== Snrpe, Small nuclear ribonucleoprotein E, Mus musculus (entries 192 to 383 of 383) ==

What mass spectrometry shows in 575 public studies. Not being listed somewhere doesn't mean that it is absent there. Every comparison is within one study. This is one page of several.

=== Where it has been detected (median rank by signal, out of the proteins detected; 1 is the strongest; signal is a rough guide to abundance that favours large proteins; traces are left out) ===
• kidney; no. 1800 of 5100 (17 studies, middle half 1100 to 2200)
• pulmonary artery smooth muscle cells; no. 1200 of 2200 (1 study)
• natural killer cells; no. 1700 of 4600 (2 studies, 780 to 2600)
• cochlea; no. 960 of 1500 (1 study)
• cortical thymic epithelial cells; no. 1400 of 2900 (1 study)
• colon enterocytes; no. 990 of 1500 (1 study)
• MII oocytes; no. 1900 of 5200 (2 studies, 1200 to 2500)
• back skin dermis; no. 1100 of 1900 (1 study)
• GT1-7 cells; no. 1600 of 3700 (1 study)
• MPC3 cells; no. 1300 of 2500 (1 study)
• right ventricle; no. 1800 of 4900 (2 studies, 580 to 3100)
• hepatocytes; no. 1600 of 3900 (3 studies, 1100 to 2300)
• frontal cortex; no. 2000 of 5400 (2 studies, 1900 to 2000)
• brain; no. 1900 of 5300 (29 studies, middle half 1100 to 2500)
• forebrain; no. 1100 of 1800 (1 study)
• Ba/F3 cells; no. 1900 of 4900 (3 studies, 1100 to 3100)
• lung tumor; no. 2000 of 5000 (2 studies, 1600 to 2300)
• proximal colon; no. 2200 of 5900 (1 study)
• circle of Willis; no. 1800 of 4000 (1 study)
• fibroblasts; no. 2300 of 6400 (2 studies, 1300 to 3300)
• dentate gyrus; no. 1800 of 3800 (2 studies, 1200 to 2400)
• corpus callosum; no. 2100 of 5100 (2 studies, 1800 to 2400)
• motor cortex; no. 1300 of 2100 (1 study)
• lens; no. 1700 of 3200 (1 study)
• hippocampal graft (Homo sapiens with Mus musculus); no. 2600 of 7600 (1 study)
• RIL-175 cells; no. 1300 of 1900 (1 study)
• cardiomyocytes; no. 2300 of 5800 (2 studies, 1300 to 3300)
• Th17 cells; no. 2100 of 4600 (2 studies, 920 to 3200)
• synovial fluid cells; no. 1700 of 3100 (1 study)
• cerebral microvessels; no. 1500 of 2300 (1 study)
• liver endothelial cells; no. 2000 of 4100 (1 study)
• E0771 cells; no. 2500 of 6000 (1 study)
• embryo head; no. 2800 of 7400 (1 study)
• cerebral cortex; no. 2400 of 5400 (10 studies, middle half 1500 to 2900)
• colon epithelial cells; no. 2300 of 4700 (5 studies, 990 to 4100)
• full-grown oocytes; no. 1900 of 3400 (1 study)
• Purkinje cells; no. 1700 of 2600 (1 study)
• Hoxb8-FL cells; no. 1700 of 2600 (1 study)
• striatum; no. 2600 of 5700 (3 studies, 1600 to 2800)
• lung fibroblasts; no. 2900 of 7100 (1 study)
• preosteoclasts; no. 2600 of 5600 (1 study)
• gastrocnemius muscle; no. 2200 of 4100 (3 studies, 1200 to 2300)
• tenocytes; no. 2700 of 6200 (1 study)
• heart infarct border zone; no. 1900 of 2900 (1 study)
• lymph node fibroblastic reticular cells; no. 1800 of 2800 (1 study)
• sublingual gland; no. 2200 of 3900 (1 study)
• visceral adipose tissue; no. 2800 of 6400 (2 studies, 2600 to 3000)
• lineage-negative bone marrow cells; no. 2300 of 4000 (1 study)
• sperm; no. 2300 of 4200 (3 studies, 1500 to 3400)
• podocytes; no. 3100 of 7400 (1 study)
• bone marrow inflammatory monocytes; no. 3000 of 6700 (1 study)
• subcutaneous adipose tissue; no. 2800 of 6200 (2 studies, 2600 to 3100)
• cortico-hippocampal neurons; no. 2300 of 3800 (1 study)
• bone marrow-derived dendritic cells; no. 2100 of 3200 (1 study)
• sciatic nerve; no. 3100 of 7000 (3 studies, 2500 to 3200)
• ventral tegmental area; no. 2100 of 3200 (1 study)
• submandibular gland; no. 2300 of 3900 (1 study)
• cecum; no. 2500 of 4200 (1 study)
• cortex; no. 2500 of 4200 (3 studies, 1600 to 3300)
• KP-1 cells; no. 2300 of 3600 (1 study)
• muscle; no. 2300 of 3500 (1 study)
• alveolar type 2 cells; no. 2400 of 3700 (1 study)
• KPK cells; no. 2400 of 3700 (1 study)
• Th2 cells; no. 3500 of 7200 (2 studies, 2100 to 4800)
• lung neutrophils; no. 2600 of 4000 (2 studies, 2300 to 2900)
• epididymal white adipose tissue; no. 3300 of 6200 (3 studies, 1500 to 4000)
• forebrain excitatory neurons; no. 2900 of 4700 (1 study)
• colon epithelium (Mus musculus with Citrobacter rodentium); no. 3400 of 6300 (1 study)
• B16-F10 cells; no. 3700 of 7400 (1 study)
• skin fibroblasts; no. 3300 of 5400 (1 study)
• lymph node T cells; no. 3800 of 7000 (1 study)
• B16 cells; no. 3500 of 5600 (1 study)
• thalamus; no. 4400 of 8800 (1 study)
• spinal cord neural stem cells; no. 3500 of 5400 (1 study)
• LLC cells; no. 3600 of 5500 (1 study)
• liver sinusoidal endothelial cells; no. 4000 of 6500 (1 study)
• ML-1 cells; no. 4300 of 7000 (1 study)
• kidney tubules; no. 4600 of 6600 (1 study)

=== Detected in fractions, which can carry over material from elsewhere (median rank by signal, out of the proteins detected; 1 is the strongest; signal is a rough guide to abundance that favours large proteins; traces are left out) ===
• hepatic stellate cells, membranes; no. 150 of 3900 (1 study)
• testis, extracellular vesicles; no. 56 of 500 (1 study)
• embryonic stem cells, acid-extracted histones; no. 92 of 1200 (1 study)
• gonadal white adipocytes, culture medium; no. 230 of 6900 (1 study)
• mesothelial cells, membranes; no. 220 of 6000 (1 study)
• small intestinal epithelial cells, membranes; no. 250 of 6400 (1 study)
• bone marrow neutrophils, neutrophil extracellular traps (Mus musculus with SFTS virus); no. 200 of 4200 (1 study)
• bone marrow neutrophils, neutrophil extracellular traps; no. 240 of 4600 (1 study)
• small intestinal epithelial cells, cytosol; no. 250 of 4900 (1 study)
• stem cells, chromatin; no. 240 of 4300 (1 study)
• Neuro-2a cells, insoluble fraction; no. 120 of 800 (1 study)
• pachytene/diplotene/diakinesis spermatocytes, chromatin; no. 200 of 2000 (1 study)
• cortical neurons, membranes; no. 200 of 1900 (1 study)
• liver, pericentric heterochromatin; no. 220 of 2100 (1 study)
• cortical neuron soma, soma; no. 360 of 5800 (1 study)
• bone marrow, cytoplasm; no. 420 of 7300 (1 study)
• brain, nucleus; no. 290 of 3100 (1 study)
• liver, nucleus; no. 280 of 2800 (1 study)
• Neuro-2a cells, soluble fraction; no. 210 of 1300 (1 study)
• mesothelial cells, cytosol; no. 390 of 4200 (1 study)
• Engelbreth-Holm-Swarm sarcoma, extracellular matrix; no. 240 of 1600 (1 study)
• bone marrow, membranes; no. 570 of 8500 (1 study)
• C2C12 cells, nucleus; no. 520 of 5800 (1 study)
• brain, pericentric heterochromatin; no. 370 of 2800 (1 study)
• embryonic stem cells, nuclear extract; no. 420 of 3200 (2 studies, 380 to 460)
• embryonic stem cells, nucleus; no. 600 of 5400 (2 studies, 240 to 960)
• cortical cultures, culture medium (Mus musculus with Human alphaherpesvirus 1); no. 420 of 2600 (1 study)
• cortical cultures, culture medium; no. 460 of 2500 (1 study)
• iKras PDAC cells, RNA-bound proteins (OOPS interface); no. 460 of 2200 (1 study)
• iKras PDAC cells, OOPS organic phase; no. 560 of 2600 (1 study)
• GT1-7 cells, mitochondria; no. 640 of 3400 (1 study)
• liver, membranes; no. 560 of 2400 (1 study)
• hepatic stellate cells, cytosol; no. 640 of 3100 (1 study)
• forebrain excitatory neurons, nucleus; no. 550 of 2100 (1 study)
• embryonic fibroblasts, culture medium; no. 620 of 2300 (2 studies, 260 to 980)
• embryonic stem cells, chromatin; no. 850 of 4200 (3 studies, 110 to 860)
• pluripotent stem cells, chromatin; no. 980 of 5600 (1 study)
• frontal cortex, synaptosomes; no. 780 of 3000 (1 study)
• cerebral cortex, cytosol; no. 1300 of 8200 (1 study)
• hippocampus, cytosol; no. 1300 of 7800 (1 study)
• brain endothelial cells, extracellular vesicles; no. 1200 of 4900 (1 study)

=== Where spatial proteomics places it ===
• nucleus; RAW264.7 cells
• nucleus, non-chromatin; E14TG2a cells

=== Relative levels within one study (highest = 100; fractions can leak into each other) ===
• left atrium 100, right atrium 85, right ventricle 40
• blastocyst 100, morula 77, late 1-cell embryo 50, 8-cell embryo 44, down to MII oocytes 36
• cerebellum 100, hippocampus 65, cerebral cortex 49
• bone marrow 100, spleen 87, small intestine 57, skeletal muscle 42, down to stomach 21
• dorsal root ganglion 100, paw skin 85, sciatic nerve 54, dorsal spinal cord 38
• fractions of neural stem cells: nucleus 100, cytosol 33, whole 29
• cerebellum 100, olfactory bulb 70, septum 67, striatum 63, down to frontal cortex 49
• fractions of 4T1 cells: 2800 g pellet 100, large extracellular vesicles 96, small extracellular vesicles 68, blebbisomes 44, down to motile vesicles 17

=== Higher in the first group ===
• trametinib plus nintedanib (7 days) vs untreated — secreted proteins in concentrated culture supernatant of mouse 9091 pancreatic cancer cells — 2× (n=3)
• angiotensin II infusion vs saline — aorta segments of adult male Ldlr-/- mice — 2.4× (n=48)
• smooth muscle Srf knockout vs Cre-negative control — whole aorta of Srf-floxed mice treated with tamoxifen — 1.8× (n=6)
• rapamycin vs no rapamycin, both with anti-IgM + anti-CD40 + IL-4 — primary B cells from mouse lymph nodes, activated in culture — 8.3× (n=3)
• blastocyst vs full-grown oocyte — blastocysts from C57BL/6J female x PWK/PhJ male mice, cultured in vitro from 8-cell embryos vs full-grown oocytes of C57BL/6J female mice — 4.6× (n=2)
• methyl beta-cyclodextrin (24 h) vs vehicle — membrane fraction of bone marrow cells from INR leukemic mice cultured ex vivo — 1.6× (n=3)
• leukemia with heterozygous mutant IL7R vs control pro/pre-B cells — sorted CD45-intermediate B220-intermediate IgM-negative pro- and pre-B cell precursors from bone marrow of mice — 2.2× (n=3)
• leukemia with homozygous mutant IL7R vs control pro/pre-B cells — sorted CD45-intermediate B220-intermediate IgM-negative pro- and pre-B cell precursors from bone marrow of mice — 1.7× (n=3)
• Pex2 knockout vs control — cerebral cortex of 10-day-old mice — 1.8× (n=5)
• 72 h vs 0 h — mouse embryonic stem cell-derived gastruloids — 2× (n=3)
• 96 h vs 0 h — mouse embryonic stem cell-derived gastruloids — 1.8× (n=3)
• 120 h vs 0 h — mouse embryonic stem cell-derived gastruloids — 2.1× (n=3)
• unilateral ureteral obstruction vs sham operation — kidney of adult mice — 2× (n=5)
• valinomycin vs vehicle — mouse NIH-3T3 fibroblasts — 1.5× (n=3)
• smooth muscle-specific LRP1 knockout vs wild type — superior mesenteric artery of 14-week-old mice — 1.7× (n=4)

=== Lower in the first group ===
• activated vs naive — primary B cells from mouse lymph nodes — 1.7× (n=3)
• anti-CD40 + IL-4 (40 h) vs naive — B cells purified from lymph nodes of adult C57BL/6 mice — 2.1× (n=3)
• anti-IgM + IL-4 (40 h) vs naive — B cells purified from lymph nodes of adult C57BL/6 mice — 1.7× (n=3)
• 4 weeks vs 1 week of age — brain of C57BL/6J mice — 1.9× (n=9)
• Beng50 vs untreated, wild-type cells — cultured mouse cells with wild-type ZNG1 — 1.8× (n=4)
• treated vs untreated — ileum of mice — 1.5× (n=8)
• high-fat diet-induced obesity vs chow-fed control — inguinal white adipose tissue of adult male C57BL/6J mice — 2.2× (n=5)
• 4 weeks vs 1 week of age — kidney of C57BL/6J mice — 1.9× (n=10)
• cycloheximide vs control — mouse NIH/3T3 fibroblasts — 2× (n=4)
• postnatal day 5 vs day 2 — oocytes isolated from mouse ovaries — 1.6× (n=6)
• ERK inhibitor (24 h) vs DMSO — primary myoblasts isolated from mouse gastrocnemius muscle and expanded in culture — 1.7× (n=3)

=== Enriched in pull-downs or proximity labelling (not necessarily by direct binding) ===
• poly-dG pull-down vs poly-dA pull-down — biotin-poly-dG (15-mer) pull-downs from brain lysate of 16-week-old C57BL/6J mice vs biotin-poly-dA (15-mer) pull-downs from brain lysate of 16-week-old C57BL/6J mice — 39× (n=2)
• anti-RBM5 rabbit antibody pull-down vs no-antibody control, wild type — brain tissue of wild-type and R6/2 Huntington's disease model mice, co-immunoprecipitation — 2.4× (n=4)
• doxycycline-induced V2 complementation vs no doxycycline — BiCAP GFP-trap pull-downs of FAM134B1-Venus fragment complexes from C2C12 myotubes — 3.6× (n=4)
• FAM134B1/FAM134B2 complex pull-down vs uninduced control — BiCAP GFP-trap pull-downs of FAM134B1-Venus fragment complexes from C2C12 myotubes — 2.7× (n=4)
• NET RNA probe pull-down vs FLUC RNA probe pull-down — lysates of differentiated mouse CAD cells — quantified only in CAD NET (n=4)
• FUS pull-down vs control pull-down — affinity pull-downs from cultured mouse cells — 91× (n=4)
• TUBA4A pull-down vs GFP alone — affinity pull-downs from cultured mouse cells — 4.4× (n=8)
• Mta3-FLAG pull-down vs untagged control pull-down, both after Mbd3 deletion — anti-FLAG pull-downs from nuclear extracts of mouse E14 embryonic stem cells — quantified only in Mta3 bait Mbd3 deleted (n=3, technical repeats)
• wild-type Morc3-3xFLAG rescue pull-down vs untagged control pull-down — anti-FLAG pull-downs from crosslinked chromatin of mouse embryonic stem cells — quantified only in Morc3 wt rescue (n=3)
• EU-labelled vs no-EU control, 6 h of NANOG degradation — EU-RNA click-chemistry pull-downs from mouse embryonic stem cells — 3.6× (n=3)
• anti-TPR IP vs control rabbit serum IP — immunoprecipitates from wild-type E16.5 foetal testes of mice — quantified only in TPR IP (n=3)
• TRF2 ChIP vs IgG ChIP — ChIP pull-downs of crosslinked chromatin from mouse liver — 4.2× (n=4)
• 5' cap ssRNA vs 5' hydroxyl ssRNA — nucleic acid affinity pull-downs from lysates of mouse RAW 264.7 macrophages — quantified only in ssRNA-CAP (n=4)
• 5' cap0 ssRNA vs 5' hydroxyl ssRNA — nucleic acid affinity pull-downs from lysates of mouse RAW 264.7 macrophages — quantified only in ssRNA-CAP0 (n=4)
• 5' cap1 ssRNA vs 5' hydroxyl ssRNA — nucleic acid affinity pull-downs from lysates of mouse RAW 264.7 macrophages — quantified only in ssRNA-CAP1 (n=4)
• p3xFlag-HMGB1 pull-down vs non-tagged HMGB1 control, both LPS-treated — anti-FLAG pull-downs from culture supernatant of mouse SIM-A9 microglial cells with doxycycline-induced HMGB1 expression — 2.9× (n=3)

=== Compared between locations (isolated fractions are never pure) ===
• MoVes vs small EVs — extracellular vesicles from mouse 4T1 breast cancer cells — 3.3× lower (n=3)
• MoVes vs large EVs — extracellular vesicles from mouse 4T1 breast cancer cells — 6.5× lower (n=3)
• brain capillary fraction vs whole brain lysate — Mus musculus — 2.9× higher (n=4)
• isolated brain endothelial cells vs full brain tissue — Mus musculus — 11× higher (n=4)
• cerebellum vs frontal cortex — Mus musculus — 2× higher (n=8)
• GFP-positive interneurons vs GFP-negative cells, both from sham mice — Mus musculus — 2.1× higher (n=6)
• GFP-positive interneurons vs GFP-negative cells, both sham — Mus musculus — 2.1× higher (n=6)
• dentate gyrus granule cells vs CA pyramidal cells — Mus musculus — 3.7× higher (n=2)
• dorsal spinal cord vs dorsal root ganglia — Mus musculus — 2.6× lower (n=6)
• GFP-positive vs reporter-negative cells — FACS-sorted cells from mouse embryonic stem cell-derived gastruloids — 2.1× higher (n=3)
• RFP-positive vs reporter-negative cells — FACS-sorted cells from mouse embryonic stem cell-derived gastruloids — 1.6× higher (n=3)
• kidney vs liver, ZT4 — Mus musculus nuclear extract — 2.8× higher (n=3)
• lobule layer 8 vs lobule layer 1 — hepatocytes sorted by CD73 and E-cadherin from mouse liver — 1.7× higher (n=5)
• nucleus vs whole cell input — mouse neural stem cells — 3.4× higher (n=4)
• nucleus vs cytosol — mouse neural stem cells — 3× higher (n=4)
• pDC vs cDC1 — Mus musculus — 1.6× lower (n=4)
• right atrium vs right ventricle — heart tissue of mice — 2.1× higher (n=3)
• TIS vs parental cell lysate — Mus musculus T-cell blasts — 39× lower (n=3)
• exosomes vs parental cell lysate — Mus musculus T-cell blasts — 39× lower (n=3)
• TIS vs parental cell lysate — Mus musculus T-cell blasts — 81× lower (n=3)
• exosomes vs parental cell lysate — Mus musculus T-cell blasts — 1.8× lower (n=3)